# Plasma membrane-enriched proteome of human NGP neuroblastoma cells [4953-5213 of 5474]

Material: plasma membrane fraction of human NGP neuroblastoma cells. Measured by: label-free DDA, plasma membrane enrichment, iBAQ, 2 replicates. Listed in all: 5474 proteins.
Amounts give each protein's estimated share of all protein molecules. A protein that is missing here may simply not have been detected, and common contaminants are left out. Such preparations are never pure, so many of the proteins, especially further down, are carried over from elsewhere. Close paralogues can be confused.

TAF6 (Transcription initiation factor TFIID subunit 6): 1.6 ppm, annotated in: nucleus; GINS1 (DNA replication complex GINS protein PSF1): 1.6 ppm, detected in 1 of 2, annotated in: nucleus and chromosome; USP47 (Ubiquitin carboxyl-terminal hydrolase 47): 1.6 ppm, annotated in: cytoplasm; MTMR2 (Phosphatidylinositol-3,5-bisphosphate 3-phosphatase MTMR2): 1.6 ppm, annotated in: cytoplasm and early endosome membrane; AHCYL2 (Adenosylhomocysteinase 3): 1.6 ppm, detected in 1 of 2, annotated in: cytoplasm and microsome; RNF213 (E3 ubiquitin-protein ligase RNF213): 1.6 ppm, annotated in: cytoplasm and cytosol; IDE (Insulin-degrading enzyme): 1.6 ppm, annotated in: cytoplasm and cytosol; CEP131 (Centrosomal protein of 131 kDa): 1.6 ppm, annotated in: cytoplasm and cytoskeleton.
RAI1 (Retinoic acid-induced protein 1): 1.6 ppm, annotated in: cytoplasm and nucleus; ZNF280C (Zinc finger protein 280C): 1.6 ppm, annotated in: nucleus; NCK2 (Cytoplasmic protein NCK2): 1.6 ppm, annotated in: cytoplasm and endoplasmic reticulum; WAC (WW domain-containing adapter protein with coiled-coil): 1.6 ppm, annotated in: nucleus; STXBP5L (Syntaxin-binding protein 5-like): 1.6 ppm, annotated in: cytoplasm and cell membrane; DYRK1A (Dual specificity tyrosine-phosphorylation-regulated kinase 1A): 1.6 ppm, detected in 1 of 2, annotated in: nucleus; RC3H1 (Roquin-1): 1.6 ppm, annotated in: cytoplasm and p-body; NLGN2 (Neuroligin-2): 1.6 ppm, detected in 1 of 2, annotated in: cell membrane and postsynaptic cell membrane.
SMCHD1 (Structural maintenance of chromosomes flexible hinge domain-containing protein 1): 1.6 ppm, annotated in: chromosome; RRN3 (RNA polymerase I-specific transcription initiation factor RRN3): 1.6 ppm, annotated in: nucleus and nucleolus; TMF1 (TATA element modulatory factor): 1.6 ppm, annotated in: cytoplasm and nucleus; ACBD5 (Acyl-CoA-binding domain-containing protein 5): 1.6 ppm, annotated in: peroxisome; GTPBP6 (Putative GTP-binding protein 6): 1.6 ppm; LRRTM1 (Leucine-rich repeat transmembrane neuronal protein 1): 1.6 ppm, detected in 1 of 2, annotated in: cell membrane and postsynaptic cell membrane; LRP8 (Low-density lipoprotein receptor-related protein 8): 1.6 ppm, annotated in: cell membrane and secreted; AMFR (E3 ubiquitin-protein ligase AMFR): 1.6 ppm, detected in 1 of 2, annotated in: endoplasmic reticulum.
SVIL (Supervillin): 1.6 ppm, annotated in: cell membrane and cytoplasm; F8A1 (40-kDa huntingtin-associated protein): 1.6 ppm, detected in 1 of 2, annotated in: cytoplasm and nucleus; RAD18 (E3 ubiquitin-protein ligase RAD18): 1.6 ppm, annotated in: nucleus and cytoplasm; KIFAP3 (Kinesin-associated protein 3): 1.5 ppm; QRICH1 (Transcriptional regulator QRICH1): 1.5 ppm, detected in 1 of 2, annotated in: nucleus and cytoplasm; SLC66A2 (Solute carrier family 66 member 2): 1.5 ppm, annotated in: membrane; IGDCC4 (Immunoglobulin superfamily DCC subclass member 4): 1.5 ppm, annotated in: cell membrane; GSTCD (Glutathione S-transferase C-terminal domain-containing protein): 1.5 ppm, annotated in: cytoplasm.
SMCR8 (Guanine nucleotide exchange protein SMCR8): 1.5 ppm, detected in 1 of 2, annotated in: cytoplasm and nucleus; CCNT1 (Cyclin-T1): 1.5 ppm, detected in 1 of 2, annotated in: nucleus; HELLS (Lymphoid-specific helicase): 1.5 ppm, detected in 1 of 2, annotated in: nucleus; KIF26A (Kinesin-like protein KIF26A): 1.5 ppm, annotated in: cytoplasm and cytoskeleton; N4BP2 (NEDD4-binding protein 2): 1.5 ppm, annotated in: cytoplasm; DLG5 (Disks large homolog 5): 1.5 ppm, detected in 1 of 2, annotated in: cell junction and cell membrane; PPP4R3A (Serine/threonine-protein phosphatase 4 regulatory subunit 3A): 1.5 ppm, annotated in: cytoplasm and cytoskeleton; RINT1 (RAD50-interacting protein 1): 1.5 ppm, detected in 1 of 2, annotated in: cytoplasm and endoplasmic reticulum.
BLTP3A (Bridge-like lipid transfer protein family member 3A): 1.5 ppm, annotated in: late endosome; SYT5 (Synaptotagmin-5): 1.5 ppm, detected in 1 of 2, annotated in: cytoplasmic vesicle and secretory vesicle; GK5 (Glycerol kinase 5): 1.5 ppm, annotated in: cytoplasm; COQ7 (NADPH-dependent 3-demethoxyubiquinone 3-hydroxylase, mitochondrial): 1.5 ppm, detected in 1 of 2, annotated in: mitochondrion and nucleus; GLCCI1 (Glucocorticoid-induced transcript 1 protein): 1.5 ppm, detected in 1 of 2; PRR11 (Proline-rich protein 11): 1.5 ppm, detected in 1 of 2, annotated in: cytoplasm and nucleus; IKBKB (Inhibitor of nuclear factor kappa-B kinase subunit beta): 1.5 ppm, annotated in: cytoplasm and nucleus; WDR35 (WD repeat-containing protein 35): 1.5 ppm, detected in 1 of 2, annotated in: cytoplasm and cytoskeleton.
GMEB1 (Glucocorticoid modulatory element-binding protein 1): 1.5 ppm, detected in 1 of 2, annotated in: nucleus and cytoplasm; DIRAS1 (GTP-binding protein Di-Ras1): 1.5 ppm, detected in 1 of 2, annotated in: cell membrane; SLMAP (Sarcolemmal membrane-associated protein): 1.5 ppm, annotated in: cell membrane and sarcolemma; RCHY1 (RING finger and CHY zinc finger domain-containing protein 1): 1.5 ppm, detected in 1 of 2, annotated in: nucleus and cytoplasm; TFB1M (Dimethyladenosine transferase 1, mitochondrial): 1.5 ppm, detected in 1 of 2, annotated in: mitochondrion; ATP7B (Copper-transporting ATPase 2): 1.5 ppm, annotated in: Golgi and late endosome; CCND1 (G1/S-specific cyclin-D1): 1.5 ppm, detected in 1 of 2, annotated in: nucleus and cytoplasm; ZDHHC21 (Palmitoyltransferase ZDHHC21): 1.5 ppm, detected in 1 of 2, annotated in: Golgi and cell membrane.
CRB2 (Protein crumbs homolog 2): 1.4 ppm, annotated in: apical cell membrane and cytoplasm; VAT1L (Synaptic vesicle membrane protein VAT-1 homolog-like): 1.4 ppm, detected in 1 of 2; GCC2 (GRIP and coiled-coil domain-containing protein 2): 1.4 ppm, annotated in: cytoplasm and Golgi; SLC26A11 (Sodium-independent sulfate anion transporter): 1.4 ppm, detected in 1 of 2, annotated in: cell membrane and lysosome; FRYL (Protein furry homolog-like): 1.4 ppm; NACC1 (Nucleus accumbens-associated protein 1): 1.4 ppm, detected in 1 of 2, annotated in: nucleus and cytoplasm; UPF3B (Regulator of nonsense transcripts 3B): 1.4 ppm, detected in 1 of 2, annotated in: nucleus and cytoplasm; BRD3 (Bromodomain-containing protein 3): 1.4 ppm, annotated in: nucleus and chromosome.
DOP1B (Protein DOP1B): 1.4 ppm, annotated in: early endosome membrane and Golgi; NRBF2 (Nuclear receptor-binding factor 2): 1.4 ppm, detected in 1 of 2, annotated in: nucleus and cytoplasm; TRIP11 (Thyroid receptor-interacting protein 11): 1.4 ppm, annotated in: Golgi and cytoplasm; SIRT2 (NAD-dependent protein deacetylase sirtuin-2): 1.4 ppm, detected in 1 of 2, annotated in: nucleus and cytoplasm; IFT80 (Intraflagellar transport protein 80 homolog): 1.4 ppm, detected in 1 of 2, annotated in: cytoplasm and cytoskeleton; MRRF (Ribosome-recycling factor, mitochondrial): 1.4 ppm, detected in 1 of 2, annotated in: mitochondrion; KIFC1 (Kinesin-like protein KIFC1): 1.4 ppm, annotated in: nucleus and cytoplasm; PNKP (Bifunctional polynucleotide phosphatase/kinase): 1.4 ppm, detected in 1 of 2, annotated in: nucleus and chromosome.
PRIM1 (DNA primase small subunit): 1.4 ppm, detected in 1 of 2; INTS5 (Integrator complex subunit 5): 1.4 ppm, annotated in: nucleus and cytoplasm; INTS8 (Integrator complex subunit 8): 1.4 ppm, annotated in: nucleus and chromosome; PC (Pyruvate carboxylase, mitochondrial): 1.4 ppm, detected in 1 of 2, annotated in: mitochondrion; SCYL3 (Protein-associating with the carboxyl-terminal domain of ezrin): 1.4 ppm, annotated in: cytoplasm and Golgi; ADAM9 (Disintegrin and metalloproteinase domain-containing protein 9): 1.4 ppm, annotated in: cell membrane and secreted; CPOX (Oxygen-dependent coproporphyrinogen-III oxidase, mitochondrial): 1.4 ppm, detected in 1 of 2, annotated in: mitochondrion; RANBP6 (Ran-binding protein 6): 1.4 ppm, annotated in: cytoplasm and nucleus.
SUPV3L1 (ATP-dependent RNA helicase SUPV3L1, mitochondrial): 1.4 ppm, detected in 1 of 2, annotated in: nucleus and mitochondrion; TRIM26 (Tripartite motif-containing protein 26): 1.4 ppm, annotated in: cytoplasm and nucleus; DOCK6 (Dedicator of cytokinesis protein 6): 1.4 ppm, annotated in: cytoplasm and perinuclear region; KDM3B (Lysine-specific demethylase 3B): 1.4 ppm, annotated in: nucleus; CDK17 (Cyclin-dependent kinase 17): 1.4 ppm; IFI35 (Interferon-induced 35 kDa protein): 1.4 ppm, detected in 1 of 2, annotated in: cytoplasm and nucleus; RASA4/RASA4B (Ras GTPase-activating protein 4): 1.4 ppm, annotated in: cytoplasm and cytosol; FRMD4A (FERM domain-containing protein 4A): 1.3 ppm, annotated in: cytoplasm and cytoskeleton.
TRAPPC10 (Trafficking protein particle complex subunit 10): 1.3 ppm, annotated in: Golgi; RBBP5 (Retinoblastoma-binding protein 5): 1.3 ppm, annotated in: nucleus; XYLT2 (Xylosyltransferase 2): 1.3 ppm, detected in 1 of 2, annotated in: Golgi and secreted; IBTK (Inhibitor of Bruton tyrosine kinase): 1.3 ppm, annotated in: cytoplasm and membrane; IWS1 (Protein IWS1 homolog): 1.3 ppm, annotated in: nucleus; MTHFSD (Methenyltetrahydrofolate synthase domain-containing protein): 1.3 ppm, detected in 1 of 2; SLC12A4 (Solute carrier family 12 member 4): 1.3 ppm, detected in 1 of 2, annotated in: cell membrane; PLEKHO1 (Pleckstrin homology domain-containing family O member 1): 1.3 ppm, detected in 1 of 2, annotated in: cell membrane and nucleus.
ALDH1L2 (Mitochondrial 10-formyltetrahydrofolate dehydrogenase): 1.3 ppm, detected in 1 of 2, annotated in: mitochondrion; SPC25 (Kinetochore protein Spc25): 1.3 ppm, detected in 1 of 2, annotated in: nucleus and chromosome; FRMD6 (FERM domain-containing protein 6): 1.3 ppm, detected in 1 of 2, annotated in: cytoplasm and cell membrane; CIP2A (Protein CIP2A): 1.3 ppm, annotated in: cytoplasm and chromosome; PARD3 (Partitioning defective 3 homolog): 1.3 ppm, annotated in: cytoplasm and endomembrane system; TAOK3 (Serine/threonine-protein kinase TAO3): 1.3 ppm, detected in 1 of 2, annotated in: cytoplasm and cell membrane; MAGI1 (Membrane-associated guanylate kinase, WW and PDZ domain-containing protein 1): 1.3 ppm, annotated in: cell junction and tight junction; USP16 (Ubiquitin carboxyl-terminal hydrolase 16): 1.3 ppm, detected in 1 of 2, annotated in: nucleus and cytoplasm.
THSD7B (Thrombospondin type-1 domain-containing protein 7B): 1.3 ppm, annotated in: membrane; DOCK1 (Dedicator of cytokinesis protein 1): 1.3 ppm, detected in 1 of 2, annotated in: cytoplasm and membrane; CD99L2 (CD99 antigen-like protein 2): 1.3 ppm, detected in 1 of 2, annotated in: cell membrane and cell junction; RPAP1 (RNA polymerase II-associated protein 1): 1.3 ppm, annotated in: nucleus; ABRAXAS2 (BRISC complex subunit Abraxas 2): 1.3 ppm, detected in 1 of 2, annotated in: cytoplasm and nucleus; KCNH7 (Voltage-gated inwardly rectifying potassium channel KCNH7): 1.3 ppm, annotated in: cell membrane; HERC1 (Probable E3 ubiquitin-protein ligase HERC1): 1.3 ppm, annotated in: membrane and cytoplasm; KIF1B (Kinesin-like protein KIF1B): 1.3 ppm, detected in 1 of 2, annotated in: cytoplasm and cytoskeleton.
GPAM (Glycerol-3-phosphate acyltransferase 1, mitochondrial): 1.3 ppm, annotated in: mitochondrion; PKN1 (Serine/threonine-protein kinase N1): 1.3 ppm, annotated in: cytoplasm and nucleus; SBF1 (Myotubularin-related protein 5): 1.3 ppm, annotated in: cytoplasm and perinuclear region; C18orf32 (UPF0729 protein C18orf32): 1.3 ppm, detected in 1 of 2, annotated in: endoplasmic reticulum and lipid droplet; IFT74 (Intraflagellar transport protein 74 homolog): 1.3 ppm, annotated in: cell projection and cilium; MAB21L2 (Protein mab-21-like 2): 1.3 ppm, detected in 1 of 2, annotated in: nucleus and cytoplasm; NUMB (Protein numb homolog): 1.3 ppm, detected in 1 of 2, annotated in: cell membrane and endosome membrane; HAUS6 (HAUS augmin-like complex subunit 6): 1.3 ppm, detected in 1 of 2, annotated in: cytoplasm and cytoskeleton.
TPX2 (Targeting protein for Xklp2): 1.3 ppm, detected in 1 of 2, annotated in: nucleus and cytoplasm; PCNX3 (Pecanex-like protein 3): 1.2 ppm, annotated in: membrane; STK10 (Serine/threonine-protein kinase 10): 1.2 ppm, annotated in: cell membrane; DIP2C (Disco-interacting protein 2 homolog C): 1.2 ppm; DNAJC25 (DnaJ homolog subfamily C member 25): 1.2 ppm, detected in 1 of 2, annotated in: membrane; LRRC41 (Leucine-rich repeat-containing protein 41): 1.2 ppm, detected in 1 of 2; DOLK (Dolichol kinase): 1.2 ppm, detected in 1 of 2, annotated in: endoplasmic reticulum; SPAST (Spastin): 1.2 ppm, detected in 1 of 2, annotated in: membrane and endoplasmic reticulum.
BLTP2 (Bridge-like lipid transfer protein family member 2): 1.2 ppm, annotated in: cell membrane and endoplasmic reticulum; PPIP5K2 (Inositol hexakisphosphate and diphosphoinositol-pentakisphosphate kinase 2): 1.2 ppm, annotated in: cytoplasm and cytosol; ARHGAP23 (Rho GTPase-activating protein 23): 1.2 ppm; NELFCD (Negative elongation factor C/D): 1.2 ppm, annotated in: nucleus; LONP2 (Lon protease homolog 2, peroxisomal): 1.2 ppm, detected in 1 of 2, annotated in: peroxisome; USP19 (Ubiquitin carboxyl-terminal hydrolase 19): 1.2 ppm, annotated in: endoplasmic reticulum; ENTPD6 (Ectonucleoside triphosphate diphosphohydrolase 6): 1.2 ppm, detected in 1 of 2, annotated in: Golgi and secreted; PPFIA3 (Liprin-alpha-3): 1.2 ppm, annotated in: cytoplasm and cytoplasmic vesicle.
VWA8 (von Willebrand factor A domain-containing protein 8): 1.2 ppm, annotated in: mitochondrion and peroxisome; SPATS2L (SPATS2-like protein): 1.2 ppm, annotated in: cytoplasm and nucleus; SIPA1L3 (Signal-induced proliferation-associated 1-like protein 3): 1.2 ppm, annotated in: apical cell membrane; DDI2 (Protein DDI1 homolog 2): 1.2 ppm, detected in 1 of 2, annotated in: cytoplasm and cytosol; HECW2 (E3 ubiquitin-protein ligase HECW2): 1.2 ppm, annotated in: cytoplasm and cytoskeleton; MAPK7 (Mitogen-activated protein kinase 7): 1.2 ppm, detected in 1 of 2, annotated in: cytoplasm and nucleus; TMCC3 (Transmembrane and coiled-coil domain protein 3): 1.2 ppm, annotated in: endoplasmic reticulum; RAB11FIP5 (Rab11 family-interacting protein 5): 1.2 ppm, detected in 1 of 2, annotated in: cytoplasm and recycling endosome membrane.
TMEM260 (Protein O-mannosyl-transferase TMEM260): 1.2 ppm, annotated in: endoplasmic reticulum and membrane; SETDB1 (Histone-lysine N-methyltransferase SETDB1): 1.2 ppm, annotated in: nucleus and cytoplasm; GABPA (GA-binding protein alpha chain): 1.2 ppm, annotated in: nucleus; GUCY1B1 (Guanylate cyclase soluble subunit beta-1): 1.2 ppm, annotated in: cytoplasm; HEG1 (Protein HEG homolog 1): 1.2 ppm, detected in 1 of 2, annotated in: cell membrane and cell junction; GTF2E1 (General transcription factor IIE subunit 1): 1.2 ppm, detected in 1 of 2, annotated in: nucleus; SACS (Sacsin): 1.2 ppm, annotated in: cytoplasm; KAT7 (Histone acetyltransferase KAT7): 1.2 ppm, detected in 1 of 2, annotated in: nucleus and chromosome.
TNFRSF19 (Tumor necrosis factor receptor superfamily member 19): 1.2 ppm, detected in 1 of 2, annotated in: membrane; RBM20 (RNA-binding protein 20): 1.2 ppm, annotated in: nucleus and cytoplasm; MTCL2 (Microtubule cross-linking factor 2): 1.2 ppm, detected in 1 of 2, annotated in: cytoplasm and cytoskeleton; PCDHGA11 (Protocadherin gamma-A11): 1.2 ppm, detected in 1 of 2, annotated in: cell membrane; CHD7 (Chromodomain-helicase-DNA-binding protein 7): 1.2 ppm, annotated in: nucleus and nucleolus; NCAPH2 (Condensin-2 complex subunit H2): 1.2 ppm, detected in 1 of 2, annotated in: nucleus and chromosome; STAG1 (Cohesin subunit SA-1): 1.2 ppm, detected in 1 of 2, annotated in: nucleus and chromosome; OSBPL6 (Oxysterol-binding protein-related protein 6): 1.2 ppm, annotated in: cytoplasm and cytosol.
ABCA5 (Cholesterol transporter ABCA5): 1.2 ppm, annotated in: Golgi and lysosome; CNGA3 (Cyclic nucleotide-gated channel alpha-3): 1.2 ppm, detected in 1 of 2, annotated in: cell membrane; PLXNB1 (Plexin-B1): 1.2 ppm, detected in 1 of 2, annotated in: cell membrane and secreted; TMEM164 (Transmembrane protein 164): 1.1 ppm, detected in 1 of 2, annotated in: membrane; PBXIP1 (Pre-B-cell leukemia transcription factor-interacting protein 1): 1.1 ppm, detected in 1 of 2, annotated in: cytoplasm and cytoskeleton; KBTBD11 (Kelch repeat and BTB domain-containing protein 11): 1.1 ppm, detected in 1 of 2; MPRIP (Myosin phosphatase Rho-interacting protein): 1.1 ppm, detected in 1 of 2, annotated in: cytoplasm and cytoskeleton; AFAP1 (Actin filament-associated protein 1): 1.1 ppm, detected in 1 of 2, annotated in: cytoplasm and cytoskeleton.
PCDHA4 (Protocadherin alpha-4): 1.1 ppm, detected in 1 of 2, annotated in: cell membrane; EMSY (BRCA2-interacting transcriptional repressor EMSY): 1.1 ppm, annotated in: nucleus; NEURL4 (Neuralized-like protein 4): 1.1 ppm, detected in 1 of 2, annotated in: cytoplasm and cytoskeleton; DHTKD1 (2-oxoadipate dehydrogenase complex component E1): 1.1 ppm, detected in 1 of 2, annotated in: mitochondrion; C2orf49 (Ashwin): 1.1 ppm, detected in 1 of 2, annotated in: nucleus; CEP43 (Centrosomal protein 43): 1.1 ppm, detected in 1 of 2, annotated in: cytoplasm and cytoskeleton; GRK2 (Beta-adrenergic receptor kinase 1): 1.1 ppm, detected in 1 of 2, annotated in: cytoplasm and cell membrane; XPC (DNA repair protein complementing XP-C cells): 1.1 ppm, detected in 1 of 2, annotated in: nucleus and chromosome.
ZNF638 (Zinc finger protein 638): 1.1 ppm, detected in 1 of 2, annotated in: nucleus; TTC28 (Tetratricopeptide repeat protein 28): 1.1 ppm, annotated in: cytoplasm and cytoskeleton; STXBP5 (Syntaxin-binding protein 5): 1.1 ppm, annotated in: cytoplasm and cell membrane; SCARF2 (Scavenger receptor class F member 2): 1.1 ppm, detected in 1 of 2, annotated in: membrane; VPS50 (Syndetin): 1.1 ppm, annotated in: recycling endosome and membrane; DHDDS (Dehydrodolichyl diphosphate synthase complex subunit DHDDS): 1.1 ppm, detected in 1 of 2, annotated in: endoplasmic reticulum; SCAP (Sterol regulatory element-binding protein cleavage-activating protein): 1.1 ppm, annotated in: endoplasmic reticulum and Golgi; SHC3 (SHC-transforming protein 3): 1.1 ppm, detected in 1 of 2.
SCRN3 (Secernin-3): 1.1 ppm, detected in 1 of 2; FBRSL1 (Fibrosin-1-like protein): 1.1 ppm, detected in 1 of 2; NCAPD3 (Condensin-2 complex subunit D3): 1.1 ppm, detected in 1 of 2, annotated in: nucleus; SYNE2 (Nesprin-2): 1.1 ppm, annotated in: nucleus and sarcoplasmic reticulum membrane; FZD3 (Frizzled-3): 1.1 ppm, detected in 1 of 2, annotated in: membrane and cell membrane; NISCH (Nischarin): 1.1 ppm, annotated in: cell membrane and cytoplasm; POLDIP2 (Polymerase delta-interacting protein 2): 1.1 ppm, detected in 1 of 2, annotated in: mitochondrion and nucleus; SIL1 (Nucleotide exchange factor SIL1): 1.1 ppm, detected in 1 of 2, annotated in: endoplasmic reticulum.
MED24 (Mediator of RNA polymerase II transcription subunit 24): 1.1 ppm, detected in 1 of 2, annotated in: nucleus; DNMT3A (DNA (cytosine-5)-methyltransferase 3A): 1.1 ppm, annotated in: nucleus and chromosome; SLC44A1 (Choline transporter-like protein 1): 1.1 ppm, detected in 1 of 2, annotated in: cell membrane and mitochondrion; LGALSL (Galectin-related protein): 1.1 ppm, detected in 1 of 2; PCDH17 (Protocadherin-17): 1.1 ppm, annotated in: cell membrane; DCHS1 (Protocadherin-16): 1.1 ppm, annotated in: cell membrane; SPEN (Msx2-interacting protein): 1.1 ppm, detected in 1 of 2, annotated in: nucleus; PATZ1 (POZ-, AT hook-, and zinc finger-containing protein 1): 1.1 ppm, annotated in: nucleus.
MNAT1 (CDK-activating kinase assembly factor MAT1): 1.1 ppm, detected in 1 of 2, annotated in: nucleus; INTS15 (Integrator complex subunit 15): 1.1 ppm, detected in 1 of 2, annotated in: nucleus and chromosome; SYNE1 (Nesprin-1): 1.1 ppm, annotated in: nucleus and cytoplasm; HAUS5 (HAUS augmin-like complex subunit 5): 1.1 ppm, annotated in: cytoplasm and cytoskeleton; CAST (Calpastatin): 1.1 ppm, detected in 1 of 2; CWC22 (Pre-mRNA-splicing factor CWC22 homolog): 1.1 ppm, annotated in: nucleus; LIG1 (DNA ligase 1): 1.1 ppm, annotated in: nucleus; PRKD3 (Serine/threonine-protein kinase D3): 1 ppm, detected in 1 of 2, annotated in: cytoplasm and membrane.
STEAP2 (Metalloreductase STEAP2): 1 ppm, detected in 1 of 2, annotated in: endosome membrane and cell membrane; DVL3 (Segment polarity protein dishevelled homolog DVL-3): 1 ppm, detected in 1 of 2, annotated in: cytoplasm; FOXO3 (Forkhead box protein O3): 1 ppm, detected in 1 of 2, annotated in: cytoplasm and cytosol; SLCO4A1 (Solute carrier organic anion transporter family member 4A1): 1 ppm, detected in 1 of 2, annotated in: cell membrane; TTC17 (Tetratricopeptide repeat protein 17): 1 ppm, annotated in: cytoplasm and cell membrane; NPR1 (Atrial natriuretic peptide receptor 1): 1 ppm, detected in 1 of 2, annotated in: membrane; MICALL1 (MICAL-like protein 1): 1 ppm, annotated in: recycling endosome membrane and late endosome membrane; PLEKHA7 (Pleckstrin homology domain-containing family A member 7): 1 ppm, annotated in: cell junction and adherens junction.
EFR3A (Protein EFR3 homolog A): 1 ppm, annotated in: cell membrane and cytoplasm; CADPS (Calcium-dependent secretion activator 1): 1 ppm, annotated in: synapse and cytoplasmic vesicle; TCF4 (Transcription factor 4): 1 ppm, annotated in: nucleus; ABCD4 (Lysosomal cobalamin transporter ABCD4): 1 ppm, detected in 1 of 2, annotated in: endoplasmic reticulum and lysosome; MAP6 (Microtubule-associated protein 6): 1 ppm, annotated in: cytoplasm and cytoskeleton; INTS10 (Integrator complex subunit 10): 1 ppm, detected in 1 of 2, annotated in: nucleus; KNSTRN (Small kinetochore-associated protein): 1 ppm, detected in 1 of 2, annotated in: nucleus and chromosome; C4B (Complement C4-B): 1 ppm, detected in 1 of 2, annotated in: secreted and synapse.
RTKN (Rhotekin): 1 ppm, detected in 1 of 2; RAPH1 (Ras-associated and pleckstrin homology domains-containing protein 1): 1 ppm, detected in 1 of 2, annotated in: cell membrane and cell projection; SOS1 (Son of sevenless homolog 1): 1 ppm, detected in 1 of 2; STK38L (Serine/threonine-protein kinase 38-like): 0.99 ppm, detected in 1 of 2, annotated in: cytoplasm and cytoskeleton; SPG7 (Mitochondrial inner membrane m-AAA protease component paraplegin): 0.99 ppm, detected in 1 of 2, annotated in: mitochondrion; ADAM17 (Disintegrin and metalloproteinase domain-containing protein 17): 0.99 ppm, detected in 1 of 2, annotated in: cell membrane; CLPX (ATP-dependent clpX-like chaperone, mitochondrial): 0.99 ppm, annotated in: mitochondrion; SUCO (SUN domain-containing ossification factor): 0.99 ppm, detected in 1 of 2, annotated in: rough endoplasmic reticulum membrane.
BMP2K (BMP-2-inducible protein kinase): 0.99 ppm, detected in 1 of 2, annotated in: nucleus; GALNT17 (Polypeptide N-acetylgalactosaminyltransferase 17): 0.98 ppm, detected in 1 of 2, annotated in: Golgi; NVL (Nuclear valosin-containing protein-like): 0.98 ppm, annotated in: nucleus and nucleoplasm; BICD2 (Protein bicaudal D homolog 2): 0.98 ppm, detected in 1 of 2, annotated in: Golgi and cytoplasm; ERCC6L (DNA excision repair protein ERCC-6-like): 0.98 ppm, annotated in: chromosome and centromere; SPECC1L (Cytospin-A): 0.97 ppm, annotated in: cytoplasm and cytoskeleton; SLIT2 (Slit homolog 2 protein): 0.97 ppm, annotated in: secreted; FBLN1 (Fibulin-1): 0.97 ppm, detected in 1 of 2, annotated in: secreted and extracellular space.
MAPK14 (Mitogen-activated protein kinase 14): 0.97 ppm, detected in 1 of 2, annotated in: cytoplasm and nucleus; NRXN2 (Neurexin-2): 0.97 ppm, detected in 1 of 2, annotated in: presynaptic cell membrane; CCDC138 (Coiled-coil domain-containing protein 138): 0.97 ppm; PRRC2B (Protein PRRC2B): 0.97 ppm, detected in 1 of 2; PDE5A (cGMP-specific 3',5'-cyclic phosphodiesterase): 0.97 ppm, detected in 1 of 2; FANCI (Fanconi anemia group I protein): 0.97 ppm, annotated in: nucleus and cytoplasm; MTSS1 (Protein MTSS 1): 0.96 ppm, detected in 1 of 2, annotated in: cytoplasm and cytoskeleton; GRAMD1A (Protein Aster-A): 0.96 ppm, detected in 1 of 2, annotated in: endoplasmic reticulum and cell membrane.
IFT81 (Intraflagellar transport protein 81 homolog): 0.96 ppm, detected in 1 of 2, annotated in: cell projection and cilium; ALS2 (Alsin): 0.96 ppm; PALLD (Palladin): 0.95 ppm, detected in 1 of 2, annotated in: cytoplasm and cytoskeleton; INTS9 (Integrator complex subunit 9): 0.95 ppm, annotated in: nucleus and cytoplasm; NFIC (Nuclear factor 1 C-type): 0.95 ppm, detected in 1 of 2, annotated in: nucleus; GRM8 (Metabotropic glutamate receptor 8): 0.95 ppm, detected in 1 of 2, annotated in: cell membrane; ATP8B2 (Phospholipid-transporting ATPase ID): 0.94 ppm, detected in 1 of 2, annotated in: cell membrane and endoplasmic reticulum; PPA2 (Inorganic pyrophosphatase 2, mitochondrial): 0.93 ppm, detected in 1 of 2, annotated in: mitochondrion.
CHD1 (Chromodomain-helicase-DNA-binding protein 1): 0.92 ppm, annotated in: nucleus and cytoplasm; HSDL2 (Hydroxysteroid dehydrogenase-like protein 2): 0.92 ppm, detected in 1 of 2, annotated in: peroxisome and mitochondrion; SREBF2 (Sterol regulatory element-binding protein 2): 0.91 ppm, detected in 1 of 2, annotated in: endoplasmic reticulum and Golgi; DNAJB4 (DnaJ homolog subfamily B member 4): 0.9 ppm, detected in 1 of 2, annotated in: cytoplasm and cell membrane; LRFN3 (Leucine-rich repeat and fibronectin type-III domain-containing protein 3): 0.9 ppm, detected in 1 of 2, annotated in: cell membrane and cell projection.